Rattus norvegicus Amacr, Alpha-methylacyl-CoA racemase

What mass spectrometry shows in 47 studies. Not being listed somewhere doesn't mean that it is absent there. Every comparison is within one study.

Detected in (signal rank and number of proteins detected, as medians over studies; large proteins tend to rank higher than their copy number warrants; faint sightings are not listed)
kidney tubules [rank 160 of 5900 (1 study)]
kidney [rank 230 of 4000 (6 studies, 170 to 360)]
glomerulus [rank 290 of 6200 (1 study)]
liver [rank 270 of 3000 (14 studies, middle half 160 to 330)]
primary hepatocytes [rank 250 of 2200 (1 study)]
atrial cardiomyocytes [rank 800 of 4400 (1 study)]
liver microtissues [rank 390 of 880 (1 study)]
heart [rank 1700 of 4600 (5 studies, 290 to 2400)]
left ventricle [rank 1900 of 5400 (1 study)]
right ventricle [rank 2000 of 5300 (1 study)]
spinal cord [rank 2100 of 5500 (4 studies, 460 to 3800)]
frontal cortex [rank 2400 of 6700 (1 study)]
heart left ventricle [rank 1900 of 3400 (3 studies, 1700 to 1900)]
lateral septum [rank 2000 of 3800 (1 study)]
cerebellum molecular layer [rank 2300 of 5100 (1 study)]
cultured neuronal cells [rank 2600 of 6300 (1 study)]
cerebellar white matter [rank 2400 of 4900 (1 study)]
skeletal muscle [rank 2200 of 3400 (1 study)]
bone marrow mesenchymal stromal cells [rank 3300 of 7300 (1 study)]
left atrium [rank 3000 of 5600 (1 study)]
PC12 cells [rank 2600 of 3900 (1 study)]
right atrium [rank 3200 of 5700 (1 study)]
neurointermediate lobe of pituitary [rank 3800 of 7300 (2 studies, 3300 to 4200)]
trigeminal ganglion [rank 3100 of 4800 (1 study)]
hippocampus [rank 4200 of 8500 (2 studies, 4200 to 4300)]
cardiomyocytes [rank 3500 of 5500 (1 study)]
NR8383 cells [rank 3800 of 6000 (1 study)]
INS-1E cells [rank 6300 of 10000 (1 study)]

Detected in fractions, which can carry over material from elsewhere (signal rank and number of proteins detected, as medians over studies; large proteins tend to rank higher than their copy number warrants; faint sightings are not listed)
juxtamedullary renal cortex, depleted of abundant proteins [rank 130 of 1500 (1 study)]
outer renal cortex, depleted of abundant proteins [rank 150 of 1500 (1 study)]
liver, microsomes [rank 1500 of 5400 (1 study)]
frontal cortex, synaptosomes [rank 1800 of 6700 (1 study)]

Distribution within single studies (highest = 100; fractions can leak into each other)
right ventricle 100, left ventricle 97, left atrium 32, right atrium 29
liver 100, kidney 50, heart 2, skeletal muscle 2, down to testis 1
kidney 100, skeletal muscle 6, lung 2, testis 2

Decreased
liver of rats; ZSF1 obese HFpEF vs WKY control: 1.9-fold (n=5)

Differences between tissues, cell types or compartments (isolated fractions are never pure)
Rattus norvegicus; brain vs liver: 26-fold lower (n=3)
Rattus norvegicus; kidney vs lung: 77-fold higher (n=8, technical repeats)
Rattus norvegicus; tubules vs glomeruli, after ex vivo perifusion: 2.7-fold higher (n=3)
heart tissue of rats; left atrium vs left ventricle: 2.8-fold lower (n=3)
Rattus norvegicus; liver vs brain: 130-fold higher (n=8, technical repeats)
Rattus norvegicus; lung vs kidney: 39-fold lower (n=4)
Rattus norvegicus; skeletal muscle vs liver, both fresh frozen: 35-fold lower (n=4)
heart tissue of rats; right atrium vs right ventricle: 3-fold lower (n=3)
Rattus norvegicus; leg muscle vs kidney: 16-fold lower (n=4)
Rattus norvegicus; testis vs liver, both fresh frozen: 74-fold lower (n=4)
Rattus norvegicus; testis vs kidney: 52-fold lower (n=4)
Rattus norvegicus; testis vs liver: quantified only in liver (n=3)